== LOC541991 (submitted name: Glutathione transferase6), Zea mays ==

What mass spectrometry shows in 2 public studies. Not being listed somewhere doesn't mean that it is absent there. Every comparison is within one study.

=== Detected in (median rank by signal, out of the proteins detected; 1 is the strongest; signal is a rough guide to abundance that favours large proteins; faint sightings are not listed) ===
root — #610 of 5200 (1 study)

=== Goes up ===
drought (10 days) vs well-watered, in inbred B73, in RuBisCO-depleted leaf extracts of maize inbred B73: 2.2-fold (n=3)
live vs autoclaved Andropogon inoculum, both under ambient moisture, in roots of greenhouse-grown maize plants inoculated with Andropogon virginicus soil rhizobiota: 1.5-fold (n=3)